## Dctn4, Dynactin subunit 4, Mus musculus [Q8CBY8] (entries 1 to 162 of 325)

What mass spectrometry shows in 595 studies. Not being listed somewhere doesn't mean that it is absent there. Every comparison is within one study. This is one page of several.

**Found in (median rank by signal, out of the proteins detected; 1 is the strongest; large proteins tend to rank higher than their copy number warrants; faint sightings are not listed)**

- CLU177 cells | no. 160 of 4100 (1 study)
- nucleus pulposus | no. 510 of 4300 (1 study)
- dentate gyrus | no. 790 of 4700 (1 study)
- frontal cortex | no. 900 of 5400 (2 studies, 880 to 910)
- cortical neurons (Mus musculus with West Nile virus) | no. 880 of 4800 (1 study)
- midbrain | no. 910 of 5100 (1 study)
- neural retina | no. 1100 of 6200 (2 studies, 1000 to 1200)
- hippocampal neurons | no. 1200 of 7300 (2 studies, 1200 to 1300)
- kidney glomerulus | no. 1400 of 8800 (1 study)
- dorsal root ganglion | no. 1300 of 7900 (3 studies, 1300 to 1700)
- cultured hippocampal neurons | no. 1100 of 4400 (1 study)
- KPK cells | no. 1000 of 3700 (1 study)
- peripheral nerve | no. 900 of 2900 (1 study)
- astrocytes | no. 1400 of 6800 (2 studies, 900 to 1800)
- embryo head | no. 1400 of 7400 (1 study)
- primary neurons | no. 1600 of 9200 (1 study)
- lung fibroblasts | no. 1400 of 7100 (1 study)
- cortical cultures (Mus musculus with Human alphaherpesvirus 1) | no. 1100 of 4100 (1 study)
- cortical cultures | no. 1100 of 4200 (1 study)
- calvarial osteoblasts | no. 1200 of 4800 (1 study)
- peritoneal mast cells | no. 1200 of 4700 (1 study)
- olfactory bulb | no. 1100 of 3600 (3 studies, 850 to 1200)
- striatum | no. 1300 of 5400 (8 studies, middle half 1200 to 1400)
- glomeruli | no. 1800 of 9700 (1 study)
- round spermatids | no. 1400 of 6100 (2 studies, 1300 to 1500)
- nucleus accumbens | no. 1100 of 3500 (2 studies, 1000 to 1100)
- thoracic aorta | no. 1600 of 7900 (1 study)
- podocytes | no. 1400 of 5500 (2 studies, 1300 to 1400)
- corpus callosum | no. 1300 of 5100 (2 studies, 880 to 1800)
- ventral tegmental area | no. 1100 of 3200 (1 study)
- lens fiber cells | no. 920 of 2300 (1 study)
- sciatic nerve | no. 1400 of 5500 (6 studies, 730 to 2000)
- thalamus | no. 1800 of 8800 (1 study)
- B16 cells | no. 1500 of 5600 (1 study)
- cortical neurons | no. 1400 of 4900 (9 studies, middle half 920 to 1500)
- spinal cord | no. 1200 of 3300 (5 studies, 760 to 1500)
- cortical astrocytes | no. 1700 of 6500 (1 study)
- neuroblastoma tumor | no. 1900 of 8200 (2 studies, 1500 to 2300)
- forebrain excitatory neurons | no. 1400 of 4700 (1 study)
- muscle stem cells | no. 1600 of 5900 (2 studies, 950 to 2300)
- inhibitory forebrain neurons | no. 1300 of 3800 (1 study)
- reticulocytes | no. 1100 of 2500 (1 study)
- glomerular endothelial cells | no. 1300 of 4000 (1 study)
- hippocampus | no. 1400 of 4200 (39 studies, middle half 1200 to 1700)
- cerebellum | no. 1400 of 4500 (10 studies, middle half 1100 to 1800)
- cultured microglia | no. 1800 of 7000 (1 study)
- prefrontal cortex | no. 1600 of 5600 (4 studies, 1600 to 1900)
- NSC-34 cells | no. 1700 of 6300 (1 study)
- skin fibroblasts | no. 1600 of 5400 (1 study)
- cancer-associated fibroblasts | no. 1600 of 5500 (1 study)
- LLC cells | no. 1600 of 5500 (1 study)
- liver endothelial cells | no. 1400 of 4100 (1 study)
- cerebral cortex | no. 1500 of 4500 (15 studies, middle half 1200 to 1900)
- mammary tumor cells | no. 1200 of 2700 (1 study)
- brain | no. 1500 of 4400 (43 studies, middle half 1200 to 1700)
- Th17 cells | no. 1700 of 6000 (1 study)
- mixed forebrain culture | no. 1300 of 3300 (1 study)
- brainstem | no. 1600 of 5000 (2 studies, 1300 to 1900)
- pancreatic islets | no. 1900 of 7200 (4 studies, 940 to 2300)
- cecum | no. 1500 of 4200 (1 study)
- liver-recruited macrophages | no. 1600 of 4600 (1 study)
- embryonic cerebral cortex | no. 1800 of 6200 (2 studies, 1300 to 2300)
- right atrium | no. 1700 of 5500 (2 studies, 1600 to 1800)
- jejunum | no. 1900 of 6700 (2 studies)
- KP-1 cells | no. 1400 of 3600 (1 study)
- retina | no. 1400 of 3800 (14 studies, middle half 1300 to 1500)
- paw skin | no. 1900 of 6900 (2 studies, 1600 to 2300)
- left atrium | no. 1700 of 5300 (2 studies, 1600 to 1800)
- neocortex | no. 1700 of 5100 (1 study)
- preCFU-E bone marrow progenitors | no. 1600 of 4400 (1 study)
- bEnd.3 cells | no. 1700 of 5300 (2 studies, 1400 to 2100)
- pericytes | no. 1700 of 5000 (1 study)
- intestinal crypts | no. 1500 of 4100 (1 study)
- spinal cord neural stem cells | no. 1800 of 5400 (1 study)
- mesangial cells | no. 1400 of 3500 (1 study)
- alveolar macrophages | no. 1500 of 4000 (1 study)
- lung | no. 1900 of 5700 (18 studies, middle half 1600 to 2000)
- forebrain | no. 1700 of 4700 (2 studies, 1100 to 2300)
- C2C12 cells | no. 1900 of 6100 (2 studies, 1200 to 2700)
- lens | no. 1400 of 3100 (2 studies, 1100 to 1600)
- gonadal white adipocytes | no. 2200 of 7600 (1 study)
- testis | no. 1900 of 5900 (7 studies, 1400 to 3700)
- embryonic fibroblasts | no. 1900 of 5900 (22 studies, middle half 1700 to 2400)
- hypothalamus | no. 1800 of 5000 (8 studies, middle half 1400 to 2400)
- macrophages | no. 1900 of 5500 (2 studies, 1400 to 2300)
- Hoxb8-derived macrophages | no. 1800 of 5100 (2 studies, 1600 to 2000)
- iKras PDAC cells | no. 1800 of 5100 (1 study)
- preMegE bone marrow progenitors | no. 1600 of 4200 (1 study)
- spinal cord macrophages | no. 2300 of 8400 (1 study)
- aortic arch | no. 1100 of 1700 (1 study)
- bone marrow neutrophils | no. 1600 of 3800 (2 studies, 1400 to 1800)
- adipose tissue | no. 2100 of 6500 (1 study)
- small cell lung cancer cells | no. 2000 of 5700 (1 study)
- motor cortex | no. 1200 of 2100 (1 study)
- heart left ventricle | no. 1900 of 5000 (3 studies, 1400 to 2100)
- cortex | no. 1300 of 2500 (3 studies, 350 to 1500)
- aortic root | no. 1300 of 2400 (1 study)
- hepatoma cells | no. 2500 of 8600 (1 study)
- spinal cord stem cell cultures | no. 1900 of 4900 (1 study)
- ML-1 cells | no. 2200 of 7000 (1 study)
- diaphragm | no. 2100 of 6100 (1 study)
- spermatogonia | no. 2300 of 7300 (1 study)
- B cells | no. 2200 of 6800 (2 studies, 2000 to 2400)
- bone marrow-derived macrophages | no. 1900 of 5100 (11 studies, middle half 1400 to 2200)
- IMG microglial cells | no. 2400 of 7700 (2 studies, 2300 to 2500)
- somites | no. 2300 of 7500 (1 study)
- Purkinje cells | no. 1400 of 2600 (1 study)
- MEF cells | no. 1900 of 5100 (1 study)
- MIN6 cells | no. 2500 of 8300 (1 study)
- head | no. 2100 of 5800 (1 study)
- MutuDC cells | no. 2200 of 6400 (1 study)
- full-grown oocytes | no. 1700 of 3800 (2 studies, 1500 to 1800)
- tenocytes | no. 2200 of 6200 (1 study)
- cytotoxic T cells | no. 2200 of 6600 (5 studies, 1700 to 2700)
- lung tumor | no. 1900 of 5000 (2 studies, 1900 to 2000)
- cardiomyocytes | no. 2100 of 5800 (2 studies, 1600 to 2500)
- brain endothelial cells | no. 1900 of 4900 (4 studies, 1800 to 2700)
- MPC3 cells | no. 1400 of 2500 (1 study)
- stomach | no. 2400 of 7700 (3 studies, 2400 to 3200)
- large intestine | no. 2400 of 7300 (1 study)
- LM3 cells | no. 2100 of 5800 (1 study)
- glomerulus | no. 1800 of 4200 (5 studies, 940 to 2700)
- lung neutrophils | no. 1800 of 4000 (2 studies, 1600 to 2000)
- spleen | no. 2400 of 7000 (10 studies, middle half 2200 to 3200)
- fibroblasts | no. 2200 of 6400 (2 studies, 2000 to 2500)
- retinal progenitor cells | no. 1900 of 4700 (1 study)
- peritoneal macrophages | no. 2300 of 6800 (1 study)
- liver sinusoidal endothelial cells | no. 2300 of 6500 (1 study)
- cortico-hippocampal neurons | no. 1800 of 3800 (1 study)
- bone marrow | no. 2500 of 7600 (2 studies, 2400 to 2600)
- neural progenitor cells | no. 2000 of 4600 (2 studies, 1400 to 2600)
- left ventricle | no. 2000 of 4800 (5 studies, 1500 to 2200)
- blood progenitor cells | no. 2600 of 8300 (1 study)
- gonadal adipose tissue | no. 2300 of 6400 (1 study)
- CD4+ T cells | no. 2400 of 7100 (7 studies, 1800 to 3500)
- AML12 cells | no. 1900 of 4100 (3 studies, 1600 to 2100)
- anterior presomitic mesoderm | no. 2500 of 7500 (1 study)
- natural killer cells | no. 2000 of 4600 (2 studies, 1700 to 2200)
- lung adenocarcinoma cells | no. 2200 of 5500 (1 study)
- Pfa1 cells | no. 1900 of 4100 (1 study)
- activated B cells | no. 2600 of 7800 (2 studies, 2500 to 2800)
- posterior presomitic mesoderm | no. 2600 of 7400 (1 study)
- circle of Willis | no. 1900 of 4000 (1 study)
- cortical thymic epithelial cells | no. 1600 of 2900 (1 study)
- right ventricle | no. 2100 of 4900 (3 studies, 1800 to 2200)
- Neuro-2a cells | no. 2600 of 7200 (2 studies, 2300 to 2900)
- medial prefrontal cortex | no. 1500 of 2400 (1 study)
- NCU10K cells | no. 1800 of 3600 (1 study)
- heart | no. 2000 of 4400 (20 studies, middle half 1900 to 2400)
- lymph node T cells | no. 2600 of 7000 (1 study)
- late 1-cell embryo | no. 2200 of 5200 (2 studies, 2200 to 2300)
- mini-oocytes | no. 2400 of 6000 (1 study)
- 3T3-L1 adipocytes | no. 1700 of 3000 (1 study)
- GT1-7 cells | no. 1900 of 3700 (1 study)
- colon epithelial cells | no. 2400 of 5800 (4 studies, 1300 to 2700)
- alveolar type 2 cells | no. 1900 of 3700 (1 study)
- N9 microglia | no. 2500 of 6300 (1 study)
- CD8+ T cells | no. 2600 of 6700 (12 studies, middle half 2400 to 2700)
- neural stem cells | no. 2000 of 4000 (3 studies, 1500 to 2000)
- preosteoclasts | no. 2300 of 5600 (1 study)
- visceral adipose tissue | no. 2500 of 6300 (2 studies, 2000 to 3000)
- embryo | no. 2300 of 5400 (2 studies, 2300 to 2400)